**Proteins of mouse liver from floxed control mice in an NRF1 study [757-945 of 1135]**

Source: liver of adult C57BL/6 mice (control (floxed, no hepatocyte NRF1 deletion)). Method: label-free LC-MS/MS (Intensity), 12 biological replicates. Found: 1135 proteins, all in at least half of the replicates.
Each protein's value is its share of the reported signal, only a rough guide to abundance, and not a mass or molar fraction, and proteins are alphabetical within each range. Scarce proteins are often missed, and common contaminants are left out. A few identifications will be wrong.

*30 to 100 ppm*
Acad8, Isobutyryl-CoA dehydrogenase, mitochondrial
Acnat1, Acyl-coenzyme A amino acid N-acyltransferase 1
Acot1/Acot2, Acyl-coenzyme A thioesterase 1
Acss2, Acetyl-coenzyme A synthetase, cytoplasmic
Actr1a, Alpha-centractin
Acy1, Aminoacylase-1
Aimp2, Aminoacyl tRNA synthase complex-interacting multifunctional protein 2
Akr1e2, 1,5-anhydro-D-fructose reductase
Aldh16a1, Aldehyde dehydrogenase family 16 member A1
Aldoa, Fructose-bisphosphate aldolase A
Anxa7, Annexin A7
Apob, Apolipoprotein B-100
Apoc1, Apolipoprotein C-I
Arcn1, Coatomer subunit delta
Arf4, ADP-ribosylation factor 4
Arhgdib, Rho GDP-dissociation inhibitor 2
Arpc1b, Actin-related protein 2/3 complex subunit 1B
Arpc2, Actin-related protein 2/3 complex subunit 2
Arpc5, Actin-related protein 2/3 complex subunit 5
Atp11c, Phospholipid-transporting ATPase 11C
Bbox1, Gamma-butyrobetaine dioxygenase
Bcap31, B-cell receptor-associated protein 31
Bckdhb, 2-oxoisovalerate dehydrogenase subunit beta, mitochondrial
Bsg, Basigin
C1qbp, Complement component 1 Q subcomponent-binding protein, mitochondrial
Ca5a, Carbonic anhydrase 5A, mitochondrial
Capzb, F-actin-capping protein subunit beta
Cdc37, Hsp90 co-chaperone Cdc37
Ces1c, Carboxylesterase 1C
Cfl2, Cofilin-2
Clpp, ATP-dependent Clp protease proteolytic subunit, mitochondrial
Copb1, Coatomer subunit beta
Copb2, Coatomer subunit beta'
Cope, Coatomer subunit epsilon
Copg1, Coatomer subunit gamma-1
Coq9, Ubiquinone biosynthesis protein COQ9, mitochondrial
Cpne3, Copine-3
Ctsz, Cathepsin Z
Cyp2a5/Cyp2a4, Cytochrome P450 2A5
Cyp2c23, Cytochrome P450 2C44
Cyp2c37, Cytochrome P450 2C37
Cyp3a13, Cytochrome P450 3A13
Cyp4a12a/Cyp4a12b, Cytochrome P450 4A12A
Dad1, Dolichyl-diphosphooligosaccharide--protein glycosyltransferase subunit DAD1
Dctn2, Dynactin subunit 2
Ddx39b/Ddx39a, Spliceosome RNA helicase Ddx39b
Dhx9, ATP-dependent RNA helicase A
Dnaja1, DnaJ homolog subfamily A member 1
Dnajc3, DnaJ homolog subfamily C member 3
Dstn, Destrin
Dync1h1, Cytoplasmic dynein 1 heavy chain 1
Echdc1, Ethylmalonyl-CoA decarboxylase
Egfr, Epidermal growth factor receptor
Eif2s2, Eukaryotic translation initiation factor 2 subunit 2
Eif3c, Eukaryotic translation initiation factor 3 subunit C
Eif3f, Eukaryotic translation initiation factor 3 subunit F
Eif4a2, Eukaryotic initiation factor 4A-II
Entpd5, Ectonucleoside triphosphate diphosphohydrolase 5
Eppk1, Epiplakin
Erap1, Endoplasmic reticulum aminopeptidase 1
Erh, Enhancer of rudimentary homolog
Fahd1, Oxaloacetate tautomerase FAHD1, mitochondrial
Farsb, Phenylalanine--tRNA ligase beta subunit
Fggy, FGGY carbohydrate kinase domain-containing protein
Fkbp8, Peptidyl-prolyl cis-trans isomerase FKBP8
Galk1, Galactokinase
Gjb1, Gap junction beta-1 protein
Glrx, Glutaredoxin-1
Glrx3, Glutaredoxin-3
Gne, Bifunctional UDP-N-acetylglucosamine 2-epimerase/N-acetylmannosamine kinase
Gnpnat1, Glucosamine 6-phosphate N-acetyltransferase
Gphn, Gephyrin
Grpel1, GrpE protein homolog 1, mitochondrial
Gsr, Glutathione reductase, mitochondrial
Gss, Glutathione synthetase
Gsta1, Glutathione S-transferase A1
Gsta4, Glutathione S-transferase A4
Gstm3, Glutathione S-transferase Mu 3
H2az2/H2az1, Histone H2A.V
Hao1, 2-Hydroxyacid oxidase 1
Hdgf, Hepatoma-derived growth factor
Hdhd3, Haloacid dehalogenase-like hydrolase domain-containing protein 3
Hnrnpd, Heterogeneous nuclear ribonucleoprotein D0
Hnrnph1/Hnrnph2, Heterogeneous nuclear ribonucleoprotein H
Hsd17b11, Estradiol 17-beta-dehydrogenase 11
Hsd17b12, Very-long-chain 3-oxoacyl-CoA reductase
Hsd17b2, Estradiol 17-beta-dehydrogenase 2
Iars2, Isoleucine--tRNA ligase, mitochondrial
Idh3g, Isocitrate dehydrogenase [NAD] subunit gamma 1, mitochondrial
Ighg/Ighg2a, Ig gamma-2A chain C region secreted form
Igkc, Immunoglobulin kappa constant
Irgm1, Immunity-related GTPase family M protein 1
Isoc1, Isochorismatase domain-containing protein 1
Iyd, Iodotyrosine deiodinase 1
Kars1, Lysine--tRNA ligase
Lactb, Serine beta-lactamase-like protein LACTB, mitochondrial
Lasp1, LIM and SH3 domain protein 1
Manf, Mesencephalic astrocyte-derived neurotrophic factor
Mars1, Methionine--tRNA ligase, cytoplasmic
Mcfd2, Multiple coagulation factor deficiency protein 2 homolog
Mrpl12, Large ribosomal subunit protein bL12m
Mtap, S-methyl-5'-thioadenosine phosphorylase
Mtpn, Myotrophin
Nampt, Nicotinamide phosphoribosyltransferase
Nap1l1, Nucleosome assembly protein 1-like 1
Naxd, ATP-dependent (S)-NAD(P)H-hydrate dehydratase
Ncl, Nucleolin
Ndufa11, NADH dehydrogenase [ubiquinone] 1 alpha subcomplex subunit 11
Ndufb1, NADH dehydrogenase [ubiquinone] 1 beta subcomplex subunit 1
Ndufb6, NADH dehydrogenase [ubiquinone] 1 beta subcomplex subunit 6
Ndufc2, NADH dehydrogenase [ubiquinone] 1 subunit C2
Ndufs4, NADH dehydrogenase [ubiquinone] iron-sulfur protein 4, mitochondrial
Ndufs5, NADH dehydrogenase [ubiquinone] iron-sulfur protein 5
Ndufs7, NADH dehydrogenase [ubiquinone] iron-sulfur protein 7, mitochondrial
Nherf1, Na(+)/H(+) exchange regulatory cofactor NHE-RF1
Nipsnap3b, Protein NipSnap homolog 3B
Nsfl1c, NSFL1 cofactor p47
Nudt19, Acyl-coenzyme A diphosphatase NUDT19
Oplah, 5-oxoprolinase
Pcbp2, Poly(rC)-binding protein 2
Pdcd6ip, Programmed cell death 6-interacting protein
Pdxk, Pyridoxal kinase
Plec, Plectin
Ppp2ca/Ppp2cb, Serine/threonine-protein phosphatase 2A catalytic subunit alpha isoform
Ppp2r1a, Serine/threonine-protein phosphatase 2A 65 kDa regulatory subunit A alpha isoform
Prps1/Prps2, Ribose-phosphate pyrophosphokinase 1
Psma4, Proteasome subunit alpha type-4
Psmb2, Proteasome subunit beta type-2
Psmb6, Proteasome subunit beta type-6
Psmb8, Proteasome subunit beta type-8
Psmc1, 26S proteasome regulatory subunit 4
Psmc5, 26S proteasome regulatory subunit 8
Psmd1, 26S proteasome non-ATPase regulatory subunit 1
Psmd12, 26S proteasome non-ATPase regulatory subunit 12
Psmd13, 26S proteasome non-ATPase regulatory subunit 13
Psmd14, 26S proteasome non-ATPase regulatory subunit 14
Psmd2, 26S proteasome non-ATPase regulatory subunit 2
Psmd3, 26S proteasome non-ATPase regulatory subunit 3
Psmd4, 26S proteasome non-ATPase regulatory subunit 4
Psmd7, 26S proteasome non-ATPase regulatory subunit 7
Psme2, Proteasome activator complex subunit 2
Ptma, Prothymosin alpha
Pura, Transcriptional activator protein Pur-alpha
Rab14, Ras-related protein Rab-14
Rab2a/Rab2b, Ras-related protein Rab-2A
Rab7a, Ras-related protein Rab-7a
Rac1, Ras-related C3 botulinum toxin substrate 1
Rad23b, UV excision repair protein RAD23 homolog B
Rars1, Arginine--tRNA ligase, cytoplasmic
Rer1, Protein RER1
Rhoa/Rhoc, Transforming protein RhoA
Rmdn1, Regulator of microtubule dynamics protein 1
Rmdn3, Regulator of microtubule dynamics protein 3
Rpl13a, Large ribosomal subunit protein uL13
Rpl14, Large ribosomal subunit protein eL14
Rps10, Small ribosomal subunit protein eS10
Rtcb, RNA-splicing ligase RtcB homolog
Sars1, Serine--tRNA ligase, cytoplasmic
Scd1/Scd2/Scd3, Acyl-CoA desaturase 1
Scrn2, Secernin-2
Sdhc, Succinate dehydrogenase cytochrome b560 subunit, mitochondrial
Sec61b, Protein transport protein Sec61 subunit beta
Serpina1e, Alpha-1-antitrypsin 1-5
Sfxn3, Sideroflexin-3
Skp1, S-phase kinase-associated protein 1
Slc25a11, Mitochondrial 2-oxoglutarate/malate carrier protein
Slc2a2, Solute carrier family 2, facilitated glucose transporter member 2
Slc38a3, Sodium-coupled neutral amino acid transporter 3
Snx2, Sorting nexin-2
Sptbn1, Spectrin beta chain, non-erythrocytic 1
Srsf1, Serine/arginine-rich splicing factor 1
Srsf3, Serine/arginine-rich splicing factor 3
Srsf7, Serine/arginine-rich splicing factor 7
Ssr1, Translocon-associated protein subunit alpha
Stt3a, Dolichyl-diphosphooligosaccharide--protein glycosyltransferase subunit STT3A
Surf4, Surfeit locus protein 4
Syncrip, Heterogeneous nuclear ribonucleoprotein Q
Tardbp, TAR DNA-binding protein 43
Tecr, Very-long-chain enoyl-CoA reductase
Thrsp, Thyroid hormone-inducible hepatic protein
Timm8a1/Timm8a2, Mitochondrial import inner membrane translocase subunit Tim8 A
Tmed2, Transmembrane emp24 domain-containing protein 2
Txndc5, Thioredoxin domain-containing protein 5
Ube2l3, Ubiquitin-conjugating enzyme E2 L3
Uggt1, UDP-glucose:glycoprotein glucosyltransferase 1
Uqcrh, Cytochrome b-c1 complex subunit 6, mitochondrial
Usp5, Ubiquitin carboxyl-terminal hydrolase 5
Vdac3, Non-selective voltage-gated ion channel VDAC3
Vwa5a, von Willebrand factor A domain-containing protein 5A